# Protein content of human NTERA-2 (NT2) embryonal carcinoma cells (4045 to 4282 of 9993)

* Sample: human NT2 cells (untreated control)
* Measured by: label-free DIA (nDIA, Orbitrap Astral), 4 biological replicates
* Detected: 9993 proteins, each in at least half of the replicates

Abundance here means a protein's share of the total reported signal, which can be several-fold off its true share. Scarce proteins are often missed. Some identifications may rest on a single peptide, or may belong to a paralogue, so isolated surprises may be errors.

Prostacyclin synthase (PTGIS): 25 ppm; Smad nuclear-interacting protein 1 (SNIP1): 25 ppm; RNA demethylase ALKBH5 (ALKBH5): 25 ppm; TBC1 domain family member 23 (TBC1D23): 25 ppm; Huntingtin-interacting protein 1-related protein (HIP1R): 25 ppm; Sortilin (SORT1): 25 ppm; Cyclin-G-associated kinase (GAK): 25 ppm; Glypican-6 (GPC6): 25 ppm; Prostamide/prostaglandin F synthase (PRXL2B): 25 ppm; GTPase Era, mitochondrial (ERAL1): 25 ppm; Protein O-linked-mannose beta-1,4-N-acetylglucosaminyltransferase 2 (POMGNT2): 25 ppm; Putative E3 ubiquitin-protein ligase UBR7 (UBR7): 25 ppm; N-alpha-acetyltransferase 35, NatC auxiliary subunit (NAA35): 25 ppm; Methionine synthase (MTR): 25 ppm; Histone-lysine N-methyltransferase SETD1A (SETD1A): 25 ppm; Protein YIPF5 (YIPF5): 25 ppm; Delta-aminolevulinic acid dehydratase (ALAD): 25 ppm; Condensin-2 complex subunit G2 (NCAPG2): 25 ppm; Transcription factor AP-2-alpha (TFAP2A): 25 ppm; Actin-histidine N-methyltransferase (SETD3): 25 ppm.
E3 ubiquitin-protein ligase ZFP91 (ZFP91): 25 ppm; Golgi integral membrane protein 4 (GOLIM4): 25 ppm; Golgin subfamily A member 4 (GOLGA4): 25 ppm; Mothers against decapentaplegic homolog 3 (SMAD3): 25 ppm; Ribonucleoside-diphosphate reductase subunit M2 B (RRM2B): 25 ppm; 40-kDa huntingtin-associated protein (F8A1): 25 ppm; Transducin-like enhancer protein 3 (TLE3): 25 ppm; Transcription factor JunD (JUND): 25 ppm; NmrA-like family domain-containing protein 1 (NMRAL1): 25 ppm; Guanine nucleotide-binding protein-like 3-like protein (GNL3L): 25 ppm; Tonsoku-like protein (TONSL): 25 ppm; Serine/threonine-protein kinase 10 (STK10): 25 ppm; SH3 domain-containing kinase-binding protein 1 (SH3KBP1): 25 ppm; Protein ecdysoneless homolog (ECD): 25 ppm; Nucleolar MIF4G domain-containing protein 1 (NOM1): 25 ppm; Small ribosomal subunit protein mS26 (MRPS26): 24 ppm; Intermembrane lipid transfer protein VPS13A (VPS13A): 24 ppm; Dynamin-binding protein (DNMBP): 24 ppm; WD repeat domain phosphoinositide-interacting protein 3 (WDR45B): 24 ppm; Vacuole membrane protein 1 (VMP1): 24 ppm.
Uncharacterized protein C1orf198 (C1orf198): 24 ppm; Ester hydrolase C11orf54 (C11orf54): 24 ppm; HAUS augmin-like complex subunit 6 (HAUS6): 24 ppm; HCLS1-associated protein X-1 (HAX1): 24 ppm; Mitofusin-2 (MFN2): 24 ppm; ER lumen protein-retaining receptor 1 (KDELR1): 24 ppm; Protein UXT (UXT): 24 ppm; Insulin receptor (INSR): 24 ppm; HAUS augmin-like complex subunit 4 (HAUS4): 24 ppm; Coiled-coil and C2 domain-containing protein 1B (CC2D1B): 24 ppm; Agrin (AGRN): 24 ppm; Dol-P-Man:Man(5)GlcNAc(2)-PP-Dol alpha-1,3-mannosyltransferase (ALG3): 24 ppm; Lethal(2) giant larvae protein homolog 1 (LLGL1): 24 ppm; Histone-lysine N-methyltransferase EHMT1 (EHMT1): 24 ppm; DNA-directed RNA polymerase II subunit RPB9 (POLR2I): 24 ppm; Transcriptional repressor CTCF (CTCF): 24 ppm; Ubiquitin carboxyl-terminal hydrolase 13 (USP13): 24 ppm; rRNA-processing protein FCF1 homolog (FCF1): 24 ppm; Exocyst complex component 6 (EXOC6): 24 ppm; E3 ubiquitin-protein ligase RNF126 (RNF126): 24 ppm.
RNA polymerase II elongation factor ELL (ELL): 24 ppm; Nonsense-mediated mRNA decay factor SMG5 (SMG5): 24 ppm; Uridine-cytidine kinase-like 1 (UCKL1): 24 ppm; Zinc finger C3HC-type protein 1 (ZC3HC1): 24 ppm; Target of Myb1 membrane trafficking protein (TOM1): 24 ppm; Sorting nexin-29 (SNX29): 24 ppm; Tetratricopeptide repeat protein 17 (TTC17): 24 ppm; LisH domain-containing protein ARMC9 (ARMC9): 24 ppm; Protein YIPF6 (YIPF6): 24 ppm; CAP-Gly domain-containing linker protein 2 (CLIP2): 24 ppm; Mitogen-activated protein kinase kinase kinase 4 (MAP3K4): 24 ppm; Peroxisomal membrane protein 11B (PEX11B): 24 ppm; Zinc finger HIT domain-containing protein 2 (ZNHIT2): 24 ppm; Glutathione-specific gamma-glutamylcyclotransferase 2 (CHAC2): 24 ppm; WD repeat-containing protein 11 (WDR11): 24 ppm; Beta-glucuronidase (GUSB): 24 ppm; Chromatin modification-related protein MEAF6 (MEAF6): 24 ppm; Integrator complex subunit 12 (INTS12): 24 ppm; ELAV-like protein 3 (ELAVL3): 24 ppm; Transmembrane protein 164 (TMEM164): 24 ppm.
Alpha-1,3-mannosyl-glycoprotein 2-beta-N-acetylglucosaminyltransferase (MGAT1): 24 ppm; Rho guanine nucleotide exchange factor 18 (ARHGEF18): 24 ppm; Fibroblast growth factor 2 (FGF2): 24 ppm; A-kinase anchor protein 1, mitochondrial (AKAP1): 24 ppm; 4'-phosphopantetheine phosphatase (PANK4): 24 ppm; Bromodomain adjacent to zinc finger domain protein 1A (BAZ1A): 24 ppm; Adenylate cyclase type 6 (ADCY6): 24 ppm; Mediator of RNA polymerase II transcription subunit 16 (MED16): 24 ppm; Amine oxidase [flavin-containing] B (MAOB): 24 ppm; Cell surface hyaluronidase CEMIP2 (CEMIP2): 24 ppm; E3 ubiquitin-protein ligase makorin-2 (MKRN2): 24 ppm; Diacylglycerol lipase-beta (DAGLB): 24 ppm; Serine/threonine-protein phosphatase 6 regulatory subunit 1 (PPP6R1): 24 ppm; Interleukin-1 receptor-associated kinase 4 (IRAK4): 24 ppm; CTD small phosphatase-like protein 2 (CTDSPL2): 24 ppm; Testis-expressed protein 264 (TEX264): 24 ppm; Alpha-catulin (CTNNAL1): 24 ppm; Cytochrome c oxidase copper chaperone (COX17): 24 ppm; BRISC and BRCA1-A complex member 1 (BABAM1): 24 ppm; Oxysterol-binding protein-related protein 3 (OSBPL3): 24 ppm.
Spindle and kinetochore-associated protein 3 (SKA3): 24 ppm; Ribosomal protein S6 kinase beta-1 (RPS6KB1): 24 ppm; Serine hydrolase RBBP9 (RBBP9): 24 ppm; Synaptogyrin-1 (SYNGR1): 24 ppm; 1-acyl-sn-glycerol-3-phosphate acyltransferase epsilon (AGPAT5): 24 ppm; Adenosylhomocysteinase 3 (AHCYL2): 24 ppm; CXXC-type zinc finger protein 1 (CXXC1): 24 ppm; Ankyrin repeat and SAM domain-containing protein 1A (ANKS1A): 24 ppm; Serine/threonine-protein kinase Nek7 (NEK7): 24 ppm; DIS3-like exonuclease 2 (DIS3L2): 24 ppm; Glycerol-3-phosphate acyltransferase 4 (GPAT4): 24 ppm; Transmembrane protein 131 (TMEM131): 24 ppm; Large ribosomal subunit protein uL30m (MRPL30): 24 ppm; Inositol 1,4,5-trisphosphate receptor-interacting protein (ITPRIP): 24 ppm; Biorientation of chromosomes in cell division protein 1 (BOD1): 23 ppm; Protein mono-ADP-ribosyltransferase PARP4 (PARP4): 23 ppm; M-phase phosphoprotein 6 (MPHOSPH6): 23 ppm; Arf-GAP with coiled-coil, ANK repeat and PH domain-containing protein 1 (ACAP1): 23 ppm; Disintegrin and metalloproteinase domain-containing protein 17 (ADAM17): 23 ppm; Tyrosyl-DNA phosphodiesterase 2 (TDP2): 23 ppm.
Non-histone chromosomal protein HMG-17 (HMGN2): 23 ppm; Mitochondrial ribosome-associated GTPase 1 (MTG1): 23 ppm; Probable ATP-dependent RNA helicase DHX40 (DHX40): 23 ppm; Activating transcription factor 7-interacting protein 1 (ATF7IP): 23 ppm; Replication termination factor 2 (RTF2): 23 ppm; MAU2 chromatid cohesion factor homolog (MAU2): 23 ppm; Nucleotide exchange factor SIL1 (SIL1): 23 ppm; Activating signal cointegrator 1 (TRIP4): 23 ppm; Formin-binding protein 1 (FNBP1): 23 ppm; Enoyl-[acyl-carrier-protein] reductase, mitochondrial (MECR): 23 ppm; Junctional adhesion molecule C (JAM3): 23 ppm; Protein arginine N-methyltransferase 7 (PRMT7): 23 ppm; Ubiquitin thioesterase otulin (OTULIN): 23 ppm; Spindle assembly abnormal protein 6 homolog (SASS6): 23 ppm; Coiled-coil-helix-coiled-coil-helix domain-containing protein 5 (CHCHD5): 23 ppm; Ubiquitin-like protein 7 (UBL7): 23 ppm; Acyl-CoA (8-3)-desaturase (FADS1): 23 ppm; DNA-directed RNA polymerase III subunit RPC6 (POLR3F): 23 ppm; Dual specificity mitogen-activated protein kinase kinase 3 (MAP2K3): 23 ppm; Cilia- and flagella-associated protein 298 (CFAP298): 23 ppm.
Protein KRI1 homolog (KRI1): 23 ppm; Signal transducer and activator of transcription 5A (STAT5A): 23 ppm; Disks large homolog 3 (DLG3): 23 ppm; Ubiquitin carboxyl-terminal hydrolase 25 (USP25): 23 ppm; ATP synthase F(0) complex subunit C2, mitochondrial (ATP5MC2): 23 ppm; 5'-3' exoribonuclease 1 (XRN1): 23 ppm; Chitobiosyldiphosphodolichol beta-mannosyltransferase (ALG1): 23 ppm; Origin recognition complex subunit 6 (ORC6): 23 ppm; TBC1 domain family member 9 (TBC1D9): 23 ppm; Dedicator of cytokinesis protein 1 (DOCK1): 23 ppm; ARF GTPase-activating protein GIT2 (GIT2): 23 ppm; MOB kinase activator 1A (MOB1A): 23 ppm; Unconventional myosin-If (MYO1F): 23 ppm; Alpha-galactosidase A (GLA): 23 ppm; DISP complex protein LRCH3 (LRCH3): 23 ppm; Interferon regulatory factor 2-binding protein 1 (IRF2BP1): 23 ppm; Protein transport protein Sec24B (SEC24B): 23 ppm; Methylenetetrahydrofolate reductase (NADPH) (MTHFR): 23 ppm; Pentatricopeptide repeat-containing protein 1, mitochondrial (PTCD1): 23 ppm; Prolyl 3-hydroxylase 2 (P3H2): 23 ppm.
Putative transmembrane protein INAFM2 (INAFM2): 23 ppm; NPC intracellular cholesterol transporter 1 (NPC1): 23 ppm; NAD kinase 2, mitochondrial (NADK2): 23 ppm; Bifunctional polynucleotide phosphatase/kinase (PNKP): 23 ppm; Collagen alpha-1(VI) chain (COL6A1): 23 ppm; Coiled-coil domain-containing protein 50 (CCDC50): 23 ppm; Obscurin-like protein 1 (OBSL1): 23 ppm; Protein Jade-1 (JADE1): 23 ppm; DCN1-like protein 1 (DCUN1D1): 23 ppm; Methylcrotonoyl-CoA carboxylase subunit alpha, mitochondrial (MCCC1): 23 ppm; PHD finger protein 3 (PHF3): 23 ppm; Oxysterol-binding protein-related protein 8 (OSBPL8): 23 ppm; Occludin (OCLN): 23 ppm; Telomeric repeat-binding factor 2-interacting protein 1 (TERF2IP): 23 ppm; Zinc finger CCCH-type with G patch domain-containing protein (ZGPAT): 23 ppm; Autophagy-related protein 101 (ATG101): 23 ppm; Probable RNA-binding protein EIF1AD (EIF1AD): 23 ppm; B-cell CLL/lymphoma 9 protein (BCL9): 23 ppm; Sterol O-acyltransferase 1 (SOAT1): 23 ppm; Kinesin-like protein KIF14 (KIF14): 23 ppm.
RAC-alpha serine/threonine-protein kinase (AKT1): 23 ppm; Centromere protein V (CENPV): 23 ppm; MAGUK p55 subfamily member 2 (MPP2): 23 ppm; Sperm-associated antigen 5 (SPAG5): 23 ppm; Phosphoribosyltransferase domain-containing protein 1 (PRTFDC1): 23 ppm; Inactive tyrosine-protein kinase transmembrane receptor ROR1 (ROR1): 23 ppm; GDP-fucose protein O-fucosyltransferase 2 (POFUT2): 23 ppm; Kinesin-like protein KIF1C (KIF1C): 23 ppm; Ras-related protein Rap-2c (RAP2C): 23 ppm; Myomesin-2 (MYOM2): 23 ppm; Wee1-like protein kinase (WEE1): 23 ppm; Zinc finger protein 609 (ZNF609): 23 ppm; ADP-ribosylation factor-binding protein GGA3 (GGA3): 23 ppm; Transmembrane protein 70, mitochondrial (TMEM70): 23 ppm; Exocyst complex component 5 (EXOC5): 23 ppm; Dystrophin (DMD): 23 ppm; T-complex protein 11-like protein 2 (TCP11L2): 23 ppm; Neutral cholesterol ester hydrolase 1 (NCEH1): 23 ppm; Protein FAM234A (FAM234A): 23 ppm; Thyroid transcription factor 1-associated protein 26 (CCDC59): 23 ppm.
GTP-binding protein 8 (GTPBP8): 23 ppm; Histone deacetylase 7 (HDAC7): 23 ppm; Protein PML (PML): 23 ppm; AP2-associated protein kinase 1 (AAK1): 23 ppm; Ufm1-specific protease 2 (UFSP2): 23 ppm; A-kinase anchor protein 13 (AKAP13): 22 ppm; TRIO and F-actin-binding protein (TRIOBP): 22 ppm; Sortilin-related receptor (SORL1): 22 ppm; Mitotic-spindle organizing protein 2B (MZT2B): 22 ppm; Golgin subfamily A member 7 (GOLGA7): 22 ppm; Pseudouridylate synthase TRUB2, mitochondrial (TRUB2): 22 ppm; Integrator complex subunit 9 (INTS9): 22 ppm; Exocyst complex component 1 (EXOC1): 22 ppm; Small EDRK-rich factor 2 (SERF2): 22 ppm; Lecithin retinol acyltransferase (LRAT): 22 ppm; Dynein axonemal heavy chain 5 (DNAH5): 22 ppm; Mitochondrial pyruvate carrier 1 (MPC1): 22 ppm; Condensin-2 complex subunit D3 (NCAPD3): 22 ppm; Erythroid differentiation-related factor 1 (EDRF1): 22 ppm; Vesicle transport through interaction with t-SNAREs homolog 1B (VTI1B): 22 ppm.
Aprataxin (APTX): 22 ppm; Sulfhydryl oxidase 1 (QSOX1): 22 ppm; Zinc finger protein 804B (ZNF804B): 22 ppm; Protein YIPF4 (YIPF4): 22 ppm; Evolutionarily conserved signaling intermediate in Toll pathway, mitochondrial (ECSIT): 22 ppm; Phosphatidylinositol 5-phosphate 4-kinase type-2 beta (PIP4K2B): 22 ppm; Argininosuccinate lyase (ASL): 22 ppm; PCNA-associated factor (PCLAF): 22 ppm; Ethanolaminephosphotransferase 1 (SELENOI): 22 ppm; Low-density lipoprotein receptor (LDLR): 22 ppm; NF-kappa-B inhibitor-interacting Ras-like protein 2 (NKIRAS2): 22 ppm; Band 4.1-like protein 5 (EPB41L5): 22 ppm; Peregrin (BRPF1): 22 ppm; Spastin (SPAST): 22 ppm; Homeobox protein cut-like 1 (CUX1): 22 ppm; Protein FAM89A (FAM89A): 22 ppm; Paladin (PALD1): 22 ppm; UDP-N-acetylglucosamine--dolichyl-phosphate N-acetylglucosaminephosphotransferase (DPAGT1): 22 ppm.